osi Electron transfer flavoprotein regulatory factor 1 homolog, Drosophila melanogaster [Q9VJG4]

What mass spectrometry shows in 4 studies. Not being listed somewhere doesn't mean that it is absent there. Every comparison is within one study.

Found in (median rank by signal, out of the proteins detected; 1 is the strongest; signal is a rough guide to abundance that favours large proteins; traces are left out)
* prepupa: no. 3200 of 6900 (1 study)

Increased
* POLγ exonuclease-deficient mtDNA mutator vs tamas wild-type control, in whole third instar Drosophila melanogaster larvae: 1.6x (n=4)

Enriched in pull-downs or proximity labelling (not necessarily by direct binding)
* Golgi Mgat2-TurboID vs lacZ without TurboID, in NeutrAvidin pull-downs of biotinylated proteins from fat body of non-ablated Drosophila melanogaster larvae, sampled at the 0 h time point: quantified only in Golgi Mgat2-TurboID (n=3)
* cytosolic V5-TurboID vs lacZ without TurboID, in NeutrAvidin pull-downs of biotinylated proteins from fat body of non-ablated Drosophila melanogaster larvae, sampled at the 0 h time point: quantified only in cytosolic V5-TurboID (n=3)
* Golgi Mgat2-TurboID vs lacZ without TurboID, in NeutrAvidin pull-downs of biotinylated proteins from fat body of non-ablated Drosophila melanogaster larvae, sampled at the 6 h time point: quantified only in Golgi Mgat2-TurboID (n=3)

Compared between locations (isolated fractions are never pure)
* jump muscle vs flight muscle, in Drosophila melanogaster: 2.4x lower (n=2)